Title: PDEalpha, cGMP-specific 3',5'-cyclic phosphodiesterase alpha in Plasmodium falciparum [Q8I5V4]

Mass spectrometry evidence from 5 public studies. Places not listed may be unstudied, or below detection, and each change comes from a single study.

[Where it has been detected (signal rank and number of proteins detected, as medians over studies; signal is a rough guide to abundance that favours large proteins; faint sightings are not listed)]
- ookinetes	#870 of 1400 (1 study)
- stage V gametocytes	#1300 of 2300 (1 study)
- gametocytes	#2200 of 4300 (1 study)
- cultured cells	#2700 of 4100 (1 study)

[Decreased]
- Plasmodium falciparum gametocytes in cultured human red blood cells; GD1 knockout vs wild type, day 5: 2.9x (n=5)
- Plasmodium falciparum IGP2 gametocytes in cultured human red blood cells; DPL deletion vs wild type, day 9: 2x (n=4)
- Plasmodium falciparum IGP2 gametocytes in cultured human red blood cells; DPL deletion vs wild type, day 12: 1.9x (n=4)

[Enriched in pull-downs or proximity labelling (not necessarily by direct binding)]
- streptavidin pull-downs from Plasmodium falciparum 3D7 blood-stage parasites expressing 2xFKBP-PfVAP and FRB-miniTurbo; rapalog-induced miniTurbo recruitment to PfVAP vs no rapalog: 2.6x (n=3)
- streptavidin pull-downs from Plasmodium falciparum PfPhIL1-BirA-GFP blood-stage parasites vs streptavidin pull-downs from Plasmodium falciparum 3D7 blood-stage parasites; PhIL1-BirA-GFP with biotin vs wild-type 3D7 with biotin: 2.8x (n=2)